## Eicosanoids in tumor-adjacent colon of Pirc rats fed free EPA versus control diet

Pirc rats carry an Apc mutation on the F344 background and develop intestinal tumors, modelling familial adenomatous polyposis. Males were fed either the control AIN-93G diet or the same diet with 2% eicosapentaenoic acid (EPA) as the free fatty acid for 20 weeks. Full-thickness normal-looking colon next to tumors was then profiled for oxylipins. EPA is an omega-3 fatty acid that competes with omega-6 arachidonic acid as a substrate for cyclooxygenases, lipoxygenases and cytochrome P450 epoxygenases.

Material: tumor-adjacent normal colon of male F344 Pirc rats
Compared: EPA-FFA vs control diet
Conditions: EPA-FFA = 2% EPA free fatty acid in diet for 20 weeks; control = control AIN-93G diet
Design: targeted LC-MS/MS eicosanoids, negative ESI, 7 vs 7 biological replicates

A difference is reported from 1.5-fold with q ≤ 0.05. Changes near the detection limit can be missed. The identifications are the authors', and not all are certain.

Of 91 compounds compared, 11 were higher and 45 lower in “EPA-FFA” than in “control”.

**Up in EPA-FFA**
molecule,fold,same direction in
5-HEPE,12x,7/7
15(S)-HEPE,6.5x,7/7
12-HEPE,6.5x,7/7
11-HEPE,6.2x,7/7
9-HEPE,6.1x,7/7
8-HEPE,5.6x,7/7
PGE3,5.4x,7/7
17(18)-EpETE,5.3x,7/7
18-HEPE,4.5x,7/7
TXB3,3.6x,7/7
PGD3,2.1x,6/7

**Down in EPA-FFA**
name,fold,same direction in
"11,12-DiHETrE",8.8x,7/7
"14,15-DiHETrE",7.6x,7/7
LTB4,7.5x,3/3
"15-Deoxy-delta12,14-prostaglandin J2",6.2x,5/5
PGJ2,6.1x,7/7
Prostaglandin A2,6x,7/7
Bicyclo-PGE2,5.9x,5/5
5-HETE,5.6x,7/7
tetranor-12-HETE,5.6x,3/3
TXB2,5.6x,5/5
"8,9-DiHETrE",5.5x,6/6
11-dehydro TXB2,5.3x,3/3
8-HETE,5.2x,7/7
"13,14-Dihydro-15-keto PGD2",5.1x,7/7
9-HETE,4.9x,7/7
"5(S),12(S)-DiHETE",4.3x,6/6
PGE2,4.2x,7/7
"5,6-DiHETrE",3.9x,3/3
15-keto PGF2alpha,3.8x,7/7
15-keto PGE2,3.7x,7/7
PGF2a,3.7x,7/7
"5,6-DiHETE",3.7x,4/4
11(R)-HEDE,3.5x,7/7
"13,14-Dihydro-15-keto PGE2",3.5x,7/7
12-HETE,3.4x,7/7
5(6)-EpETrE,3.3x,7/7
PGD2,3.3x,7/7
"5(S),15(S)-DiHEPE",3.3x,4/5
"8(S),15(S)-DiHETE",3.1x,3/3
Bicyclo PGE1,3x,5/6
15-OxoETE,2.9x,6/6
15(S)-HEDE,2.8x,6/6
15-HETE,2.7x,7/7
12-HHTrE,2.6x,7/7
PGE1,2.5x,6/7
8-HETrE,2.5x,7/7
17-HDoHE,2.4x,7/7
5-HETrE,2.3x,7/7
14(15)-EpETrE,2.3x,6/6
11-HETE,2.2x,7/7
20-HETE,2.2x,4/4
10-HDoHE,2x,6/7
13-HOTrE,1.6x,6/7
14-HDoHE,1.6x,7/7

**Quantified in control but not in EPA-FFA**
compound,replicates detected
Protectin D1 n-3 DPA,6/7

Most EPA-derived products rose, in each main oxidation pathway: the monohydroxy HEPEs, 17(18)-EpETE, and the 3-series prostanoids PGE3, PGD3 and TXB3, although the dihydroxy 5(S),15(S)-DiHEPE and 5,6-DiHETE fell. Arachidonic acid-derived products fell, among them PGE2, TXB2, LTB4, the HETEs and the dihydroxy DiHETrEs formed from epoxyeicosatrienoic acids, which fits substitution of EPA for arachidonic acid in membrane lipids.